**Danio rerio ncstn, Nicastrin [Q5XLR3]**

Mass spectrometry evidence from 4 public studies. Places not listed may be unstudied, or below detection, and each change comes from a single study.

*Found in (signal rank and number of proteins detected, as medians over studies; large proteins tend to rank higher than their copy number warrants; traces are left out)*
• gastrointestinal tract | no. 170 of 1700 (1 study)
• PAC2 cells | no. 2100 of 6400 (1 study)
• ventricle | no. 2200 of 5000 (1 study)
• atrium | no. 2500 of 5300 (1 study)
• embryo | no. 3200 of 7700 (1 study)

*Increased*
• day 28 (late stationary phase) vs day 4 (early exponential phase) [zebrafish PAC2 embryonic cell line cultured cells]: 1.5× (n=3)